== Protein kinase C delta type (Prkcd) in Rattus norvegicus ==

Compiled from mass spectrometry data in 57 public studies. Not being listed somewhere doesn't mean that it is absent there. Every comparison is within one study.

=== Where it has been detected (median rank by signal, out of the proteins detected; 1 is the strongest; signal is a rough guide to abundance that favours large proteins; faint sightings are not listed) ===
lateral septum — rank 530 of 3800 (1 study)
NR8383 cells — rank 600 of 3700 (2 studies, 460 to 740)
frontal cortex — rank 820 of 5800 (2 studies, 780 to 860)
medial prefrontal cortex — rank 870 of 4500 (1 study)
NR8383 macrophages — rank 490 of 1300 (1 study)
biotube graft — rank 580 of 1600 (1 study)
C6 cells — rank 550 of 1300 (1 study)
spleen — rank 870 of 2600 (1 study)
cardiomyocytes — rank 1100 of 3500 (4 studies, 450 to 2300)
neocortex — rank 1100 of 3300 (1 study)
PC12 cells — rank 1200 of 3600 (3 studies, 740 to 1500)
cerebellum molecular layer — rank 1600 of 5100 (1 study)
lung — rank 1600 of 5100 (3 studies, 1000 to 2700)
brain — rank 1200 of 3100 (6 studies, 660 to 2400)
spinal cord — rank 1800 of 6200 (3 studies, 1400 to 4000)
heart left ventricle — rank 1300 of 3300 (2 studies, 1100 to 1500)
hippocampus — rank 1800 of 5000 (6 studies, 1100 to 2500)
prostate — rank 1600 of 3900 (1 study)
atrial cardiomyocytes — rank 1900 of 4400 (1 study)
primitive heart tube — rank 2500 of 7100 (1 study)
INS-1E cells — rank 3100 of 10000 (1 study)
cultured neuronal cells — rank 2500 of 6300 (1 study)
heart ventricle — rank 1500 of 2100 (1 study)
kidney — rank 2800 of 7300 (3 studies, 1500 to 3100)
heart primordium — rank 2800 of 7200 (1 study)
submandibular gland — rank 2300 of 4700 (1 study)
cerebral cortex — rank 2200 of 3900 (1 study)
heart — rank 2400 of 4600 (5 studies, 1100 to 3000)
cerebellar white matter — rank 2500 of 4900 (1 study)
kidney tubules — rank 2800 of 5900 (1 study)
nucleus accumbens — rank 2900 of 5900 (2 studies, 1400 to 4500)
INS-1 832/13 cells — rank 2200 of 3200 (1 study)
right ventricle — rank 3000 of 5300 (1 study)
left ventricle — rank 3000 of 5400 (1 study)
left atrium — rank 3100 of 5600 (1 study)
neurointermediate lobe of pituitary — rank 3800 of 7800 (1 study)
right atrium — rank 3300 of 5700 (1 study)
liver — rank 3700 of 5900 (2 studies, 2500 to 4800)
glomerulus — rank 3900 of 6200 (1 study)
bone marrow mesenchymal stromal cells — rank 4300 of 7300 (1 study)

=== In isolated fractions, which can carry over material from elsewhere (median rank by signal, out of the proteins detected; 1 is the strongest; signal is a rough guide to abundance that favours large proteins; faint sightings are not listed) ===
frontal cortex, synaptosomes — rank 670 of 6700 (1 study)
brain, synaptic vesicles — rank 470 of 2300 (2 studies, 270 to 680)
INS-1E cells, cytoplasm — rank 1400 of 6800 (1 study)

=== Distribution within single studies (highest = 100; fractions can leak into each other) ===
brain 100, spleen 42, lung 34, heart 23, down to liver 5
fractions of INS-1E cells: cytoplasm 100, whole 29, membranes 3, nucleus 3

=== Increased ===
angiotumoroid (tumor cells plus microvascular fragments) vs tumor cell spheroid, in angiotumoroids of primary rat breast tumor cells co-cultured with adipose-derived microvascular fragments in low-attachment culture vs spheroids of primary rat breast tumor cells grown in low-attachment culture: 1.8x (n=4)
angiotumoroid (tumor cells plus microvascular fragments) vs microvascular fragment spheroid, in angiotumoroids of primary rat breast tumor cells co-cultured with adipose-derived microvascular fragments in low-attachment culture vs spheroids of rat adipose-derived microvascular fragments grown in low-attachment culture: 1.8x (n=4)
NHE6 knockout vs wild type, in hippocampus of 8.5-month-old male rats: 1.9x (n=7)

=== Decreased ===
Rbm20 knockout vs wild type, in ventricular heart tissue of 3-week-old rats: 2x (n=8)
7-day myotubes vs undifferentiated myoblasts, in membrane-enriched fraction of rat L6 myoblast cell line differentiated into myotubes: 1.5x (n=3)

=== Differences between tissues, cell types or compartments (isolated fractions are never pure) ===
synaptic vesicle fraction vs synaptosome fraction, in Rattus norvegicus brain: 2.4x higher (n=3)
cardiac fibroblasts vs cardiomyocytes, in Rattus norvegicus: 3.9x lower (n=3)
cytoplasm vs total lysate, in Rattus norvegicus INS-1E cells: 2.5x higher (n=3)
membrane fraction vs total lysate, in Rattus norvegicus INS-1E cells: 10x lower (n=3)
nucleus vs total lysate, in Rattus norvegicus INS-1E cells: 12x lower (n=3)
tubules vs glomeruli, after ex vivo perifusion, in Rattus norvegicus: 2.3x higher (n=3)
liver vs brain, in Rattus norvegicus: 20x lower (n=8, technical repeats)
lung vs kidney, in Rattus norvegicus: 1.7x higher (n=4)